**Inositol monophosphatase 1 (Impa1) in Rattus norvegicus**

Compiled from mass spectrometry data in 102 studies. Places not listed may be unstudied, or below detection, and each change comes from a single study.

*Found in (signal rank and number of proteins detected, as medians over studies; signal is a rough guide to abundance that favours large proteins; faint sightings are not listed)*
trigeminal ganglion  #250 of 4800 (1 study)
spermatids  #380 of 4200 (1 study)
spermatocytes  #390 of 4300 (1 study)
cerebral cortex  #380 of 3900 (1 study)
PC12 cells  #420 of 3600 (3 studies, 270 to 870)
thymus  #440 of 3800 (1 study)
lung  #520 of 5100 (3 studies, 500 to 610)
primitive heart tube  #630 of 7100 (1 study)
oligodendrocyte precursor cells  #450 of 3400 (1 study)
NR8383 macrophages  #280 of 1300 (1 study)
cochlea  #370 of 2000 (1 study)
spinal cord  #620 of 5500 (4 studies, 180 to 980)
retina  #190 of 520 (2 studies, 130 to 250)
C6 cells  #310 of 1300 (1 study)
brain  #470 of 3000 (8 studies, middle half 410 to 570)
cortical neurons  #500 of 3300 (2 studies, 120 to 880)
spleen  #440 of 2600 (1 study)
hippocampus  #560 of 4200 (10 studies, middle half 510 to 650)
cultured neuronal cells  #710 of 6300 (1 study)
heart primordium  #770 of 7200 (1 study)
testis  #500 of 3000 (4 studies, 450 to 560)
NR8383 cells  #560 of 3700 (2 studies, 270 to 850)
prostate  #590 of 3900 (1 study)
nucleus accumbens  #740 of 5900 (2 studies, 630 to 840)
neocortex  #560 of 3300 (1 study)
cerebrospinal fluid  #310 of 990 (1 study)
Sertoli cells  #660 of 4400 (1 study)
medial amygdala  #680 of 4500 (1 study)
bronchoalveolar lavage fluid  #230 of 470 (1 study)
right atrium  #860 of 5700 (1 study)
frontal cortex  #960 of 5800 (2 studies, 680 to 1300)
INS-1 cells  #910 of 5000 (1 study)
left atrium  #980 of 5600 (1 study)
kidney  #840 of 4000 (6 studies, 660 to 990)
astrocytes  #830 of 3700 (1 study)
visual cortex  #610 of 1900 (1 study)
skeletal muscle  #720 of 2600 (2 studies, 630 to 800)
glomerulus  #1100 of 6200 (1 study)
kidney tubules  #1100 of 5900 (1 study)
INS-1E cells  #1200 of 6300 (2 studies, 1100 to 1300)
lateral septum  #940 of 3800 (1 study)
neurointermediate lobe of pituitary  #1300 of 7400 (2 studies, 1200 to 1500)
medial prefrontal cortex  #1100 of 4500 (1 study)
muscle  #620 of 1400 (1 study)
bone marrow mesenchymal stromal cells  #1400 of 7300 (1 study)
left ventricle  #1200 of 5400 (1 study)
heart  #940 of 3200 (10 studies, middle half 910 to 1100)
INS-1 832/13 cells  #950 of 3200 (1 study)
cardiomyocytes  #1100 of 3500 (4 studies, 960 to 2200)
cardiac fibroblasts  #950 of 2800 (1 study)
right ventricle  #1300 of 5300 (1 study)
spinal dorsal horn  #770 of 1700 (1 study)
submandibular gland  #1300 of 4700 (1 study)
colon  #830 of 1800 (1 study)
heart left ventricle  #1300 of 3300 (4 studies, 500 to 1500)
RCS cells  #1400 of 3400 (1 study)
liver  #1400 of 3400 (11 studies, middle half 1200 to 1600)
heart ventricle  #1200 of 2100 (1 study)
R28 cells  #1700 of 4200 (1 study)
atrial cardiomyocytes  #1800 of 4400 (1 study)
cardiomyocyte-neuron co-culture  #1400 of 2500 (1 study)
primary hepatocytes  #1400 of 2200 (1 study)

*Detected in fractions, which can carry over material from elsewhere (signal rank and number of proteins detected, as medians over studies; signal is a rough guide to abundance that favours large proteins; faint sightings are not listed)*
prefrontal cortex, synaptosol  #180 of 850 (1 study)
prefrontal cortex, non-synaptic mitochondria  #190 of 960 (1 study)
prefrontal cortex, cytosol  #240 of 1200 (2 studies)
PC12 cells, culture medium  #400 of 1600 (2 studies, 320 to 490)
striatum, membranes  #600 of 2400 (1 study)
hippocampus, synaptoneurosomes  #910 of 3800 (1 study)
frontal cortex, synaptosomes  #1600 of 6700 (1 study)
INS-1E cells, cytoplasm  #1700 of 6800 (1 study)

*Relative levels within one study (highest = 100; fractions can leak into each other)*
brain 100, testis 75, spleen 63, lung 58, down to liver 18
brain 100, testis 84, kidney 52, liver 26
fractions of INS-1E cells: whole 100, cytoplasm 66, membranes 6, nucleus 3

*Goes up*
angiotumoroid (tumor cells plus microvascular fragments) vs microvascular fragment spheroid — angiotumoroids of primary rat breast tumor cells co-cultured with adipose-derived microvascular fragments in low-attachment culture vs spheroids of rat adipose-derived microvascular fragments grown in low-attachment culture — 1.7-fold (n=4)
Rbm20 knockout vs wild type — ventricular heart tissue of 3-week-old rats — 1.9-fold (n=8)

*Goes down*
bile acid diet (1% w/w, 10 days) vs control diet — colonic epithelial cells isolated from male Wistar Munich rats — 1.3-fold (n=5)

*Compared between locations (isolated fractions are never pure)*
brain vs liver — Rattus norvegicus — 4-fold higher (n=3)
defect callus with scaffold vs contralateral bone, diabetic rats, 21 days — femoral bone tissue of rats — 1.3-fold lower (n=4)
membrane fraction vs total lysate — Rattus norvegicus INS-1E cells — 19-fold lower (n=3)
nucleus vs total lysate — Rattus norvegicus INS-1E cells — 40-fold lower (n=3)
kidney vs liver — Rattus norvegicus — 1.9-fold higher (n=3)
liver vs brain — Rattus norvegicus — 5.9-fold lower (n=8, technical repeats)
skeletal muscle vs liver, both fresh frozen — Rattus norvegicus — 2.6-fold higher (n=4)
right atrium vs right ventricle — heart tissue of rats — 1.8-fold higher (n=3)
skeletal muscle vs heart — Rattus norvegicus — 2-fold higher (n=8, technical repeats)
testis vs liver, both fresh frozen — Rattus norvegicus — 4.8-fold higher (n=4)
testis vs kidney — Rattus norvegicus — 1.8-fold higher (n=4)
testis vs liver — Rattus norvegicus — 3-fold higher (n=3)